Homo sapiens GLIPR1L1 (GLIPR1-like protein 1)

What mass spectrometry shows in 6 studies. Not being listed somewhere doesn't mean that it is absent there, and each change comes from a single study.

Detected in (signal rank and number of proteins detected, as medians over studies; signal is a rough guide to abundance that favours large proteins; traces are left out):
- sperm [rank 690 of 4500 (6 studies, 260 to 2100)]
- semen [rank 660 of 1800 (1 study)]
- seminal plasma [rank 520 of 780 (1 study)]